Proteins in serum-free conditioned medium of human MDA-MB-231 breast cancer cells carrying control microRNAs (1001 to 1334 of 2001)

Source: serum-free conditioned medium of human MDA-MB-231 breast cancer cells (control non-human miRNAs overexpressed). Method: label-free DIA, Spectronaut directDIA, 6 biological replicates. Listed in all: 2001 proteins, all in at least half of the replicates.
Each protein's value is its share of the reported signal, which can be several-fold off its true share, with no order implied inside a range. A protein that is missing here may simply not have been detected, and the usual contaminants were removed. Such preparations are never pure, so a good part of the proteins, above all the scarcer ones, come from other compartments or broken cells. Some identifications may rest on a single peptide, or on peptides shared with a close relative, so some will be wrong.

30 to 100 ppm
ABCE1 [P61221]
ABI3BP [Q7Z7G0]
ACBD3 [Q9H3P7]
ACTL6A [O96019]
ACTR2 [P61160]
ACYP2 [P14621]
ADAMTSL1 [Q8N6G6]
ADGRG6 [Q86SQ4]
ADISSP [Q9GZN8]
AIMP1 [Q12904]
AIP [O00170]
ALAD [P13716]
ALDH2 [P05091]
ALDOB [P05062]
AMIGO2 [Q86SJ2]
AMY2A/AMY2B [P04746]
ANG [P03950]
ANGPTL2 [Q9UKU9]
ANOS1 [P23352]
ANXA6 [P08133]
AP2A1 [O95782]
APIP [Q96GX9]
ARHGEF1 [Q92888]
ARL3 [P36405]
ARPC5L [Q9BPX5]
ASS1 [P00966]
ATF6B [Q99941]
ATP5IF1 [Q9UII2]
ATP6V1A [P38606]
B3GAT3 [O94766]
BCLAF1 [Q9NYF8]
BHMT [Q93088]
BLMH [Q13867]
BZW2 [Q9Y6E2]
CAB39 [Q9Y376]
CACNA2D1 [P54289]
CAD [P27708]
CALB2 [P22676]
CALM1/CALM2/CALM3 [P0DP23]
CAV1 [Q03135]
CBFB [J3KTD8]
CBR3 [O75828]
CBX1 [P83916]
CCDC12 [Q8WUD4]
CCDC50 [Q8IVM0]
CD109 [Q6YHK3]
CD14 [P08571]
CD2AP [Q9Y5K6]
CD81 [P60033]
CEMIP [Q8WUJ3]
CFDP1 [Q9UEE9]
CHMP4B [Q9H444]
CHST14 [Q8NCH0]
CHST15 [Q7LFX5]
CIAPIN1 [Q6FI81]
CILP2 [Q8IUL8]
CLTA [P09496]
COL11A1 [P12107]
COL4A1 [P02462]
COL6A3 [P12111]
COPS6 [Q7L5N1]
CPA1/CPB1 [P15085]
CPD [O75976]
CPQ [Q9Y646]
CPVL [Q9H3G5]
CRKL [P46109]
CRTAP [O75718]
CSF2RA [P15509]
CSPG4 [Q6UVK1]
CST2 [P09228]
CSTF1 [Q05048]
CTH [P32929]
CTTN [Q14247]
CUL4B [Q13620]
DAP [P51397]
DCTD [P32321]
DCTN1 [Q14203]
DCTN2 [Q13561]
DDR1 [Q08345]
DIAPH1 [O60610]
DNAJB6 [O75190]
DNMT1 [P26358]
DNPEP [Q9ULA0]
DNPH1 [O43598]
DUT [P33316]
DYNC1LI2 [O43237]
EEA1 [Q15075]
EGFR [P00533]
EHD4 [Q9H223]
EIF3F [O00303]
EIF4E [P06730]
EIF4G2 [P78344]
ELOC [Q15369]
EPHB4 [P54760]
EPS8L2 [Q9H6S3]
ERH [P84090]
ERO1A [Q96HE7]
FAM20B [O75063]
FAM20C [Q8IXL6]
FAM50A [Q14320]
FAT1 [Q14517]
FBLN7 [Q53RD9]
FKBP2 [P26885]
FRAS1 [Q86XX4]
FTL [P02792]
FXR1 [P51114]
GABARAP [O95166]
GALM [Q96C23]
GALNT18 [Q6P9A2]
GALNT5 [Q7Z7M9]
GAPVD1 [Q14C86]
GET3 [O43681]
GFPT1 [Q06210]
GLB1 [P16278]
GMPR2 [Q9P2T1]
GNA11 [P29992]
GNAI2 [P04899]
GNG12 [Q9UBI6]
GOLM1 [Q8NBJ4]
GPX3 [P22352]
GRHPR [Q9UBQ7]
GUSB [P08236]
HDAC2 [Q92769]
HDGFL2 [Q7Z4V5]
HIBADH [P31937]
HIBCH [Q6NVY1]
HMGCS1 [Q01581]
HNRNPA3 [P51991]
HS3ST3B1/HS3ST3A1 [Q9Y662]
HSP90AB4P [Q58FF6]
IDUA [P35475]
IFIT3 [O14879]
IL1RAP [Q9NPH3]
IL6 [P05231]
IMPDH2 [P12268]
IPO4 [Q8TEX9]
IPO9 [Q96P70]
IRGQ [Q8WZA9]
ISOC1 [Q96CN7]
IST1 [P53990]
ITGA2 [P17301]
KARS1 [Q15046]
KHSRP [Q92945]
KIF5B [P33176]
KYAT3 [Q6YP21]
LIMA1 [Q9UHB6]
LIN7C [Q9NUP9]
LMAN1 [P49257]
LRP1 [Q07954]
LSM3 [P62310]
LSM8 [O95777]
LXN [Q9BS40]
LYZ [P61626]
MAGOHB [Q96A72]
MAN1B1 [Q9UKM7]
MANF [P55145]
MARCKSL1 [P49006]
MCM2 [P49736]
MCM4 [P33991]
MELTF [P08582]
MOB1B [Q7L9L4]
MYG1 [Q9HB07]
NAA25 [Q14CX7]
NAA50 [Q9GZZ1]
NACA [E9PAV3]
NANS [Q9NR45]
NAP1L1 [F8W543]
NAPA [P54920]
NAPRT [Q6XQN6]
NCBP1 [Q09161]
NCSTN [Q92542]
NHERF2 [Q15599]
NIBAN1 [Q9BZQ8]
NIT1 [Q86X76]
NMT1 [P30419]
NOLC1 [Q14978]
NOMO3/NOMO1/NOMO2 [P69849]
NPTN [Q9Y639]
NQO2 [P16083]
NSFL1C [Q9UNZ2]
NT5C2 [P49902]
NUDT1 [P36639]
NUMA1 [Q14980]
OGA [O60502]
OGN [P20774]
OSGEP [Q9NPF4]
OSMR [Q99650]
OXSR1 [O95747]
P3H1 [Q32P28]
PABPN1 [Q86U42]
PAK2 [Q13177]
PBK [Q96KB5]
PCBP1 [Q15365]
PDCD5 [O14737]
PDIA6 [Q15084]
PFDN4 [Q9NQP4]
PHYHD1 [Q5SRE7]
PLIN3 [O60664]
PLPBP [O94903]
PLXNB2 [O15031]
PMM2 [O15305]
PNN [Q9H307]
POGLUT3 [Q7Z4H8]
PPAT [Q06203]
PPIC [P45877]
PPID [Q08752]
PPP1R7 [Q15435]
PPP2R2A [P63151]
PPP4C [P60510]
PPWD1 [Q96BP3]
PRKAR1A [P10644]
PRKAR2A [P13861]
PRKCSH [P14314]
PRMT5 [O14744]
PRPF8 [Q6P2Q9]
PSMC2 [P35998]
PSMC5 [P62195]
PSMC6 [P62333]
PSMD10 [O75832]
PSMD3 [O43242]
PSMD7 [P51665]
PTBP1 [P26599]
PTGDS [P41222]
PTGES3 [Q15185]
PTGR1 [Q14914]
PTMS [P20962]
PTPRJ [Q12913]
PTPRM [P28827]
PYCARD [Q9ULZ3]
RABGGTB [P53611]
RALY [Q9UKM9]
RARRES2 [Q99969]
RBBP7 [Q16576]
RBKS [Q9H477]
RBM3 [P98179]
RCC1 [P18754]
RGMB [Q6NW40]
RHOA [P61586]
RO60 [P10155]
ROR1 [Q01973]
RPIA [P49247]
RPL13 [P26373]
RPL14 [P50914]
RPL15 [P61313]
RPL18 [Q07020]
RPL23 [P62829]
RPL28 [P46779]
RPL3 [P39023]
RPL8 [P62917]
RPS10 [P46783]
RPS16 [P62249]
RPS18 [P62269]
RPS19 [P39019]
RPS20 [P60866]
RPS25 [P62851]
RPS27 [P42677]
RPS3A [P61247]
RRBP1 [Q9P2E9]
RRM2 [P31350]
RRP9 [O43818]
RTN3 [O95197]
RTRAF [Q9Y224]
SAE1 [Q9UBE0]
SAR1A [Q9NR31]
SDCBP [O00560]
SDHA [P31040]
SEC14L2 [O76054]
SEC23A [Q15436]
SEC23B [Q15437]
SEC24A [O95486]
SEC61B [P60468]
SEMA3B [Q13214]
SEPHS1 [P49903]
SEPTIN11 [Q9NVA2]
SEPTIN7 [Q16181]
SERPINH1 [P50454]
SF3B1 [O75533]
SF3B3 [Q15393]
SF3B4 [Q15427]
SFPQ [P23246]
SGCE [A0A2R8Y448]
SH3BGRL [O75368]
SH3KBP1 [Q96B97]
SIRPA [P78324]
SKP1 [P63208]
SLC25A5 [P05141]
SLC2A1 [P11166]
SLC44A2 [Q8IWA5]
SMPD1 [P17405]
SNRPD3 [P62318]
SNX1 [Q13596]
SNX2 [O60749]
SOD1 [P00441]
SORL1 [Q92673]
SPAG9 [O60271]
SPINT2 [O43291]
SPON1 [Q9HCB6]
SPON2 [Q9BUD6]
SQSTM1 [Q13501]
SRI [P30626]
SRRM2 [Q9UQ35]
SRSF3 [P84103]
STAMBP [O95630]
STK24 [Q9Y6E0]
STRAP [Q9Y3F4]
STX7 [O15400]
SUCLG1 [P53597]
SWAP70 [Q9UH65]
TBCC [Q15814]
TBCD [Q9BTW9]
THRAP3 [Q9Y2W1]
TIAL1 [Q01085]
TJP2 [Q9UDY2]
TMSB10 [P63313]
TNFRSF21 [O75509]
TOP1 [P11387]
TOR1B [O14657]
TPM4 [P67936]
TRAP1 [Q12931]
TRAPPC3 [O43617]
TSG101 [Q99816]
TSNAX [Q99598]
TWF2 [Q6IBS0]
U2AF2 [P26368]
UBA2 [Q9UBT2]
UBE2S [Q16763]
UBL4A [P11441]
USO1 [O60763]
VAPB [O95292]
VASP [P50552]
XRN2 [Q9H0D6]
XYLT2 [Q9H1B5]
ZPR1 [O75312]
ZYX [Q15942]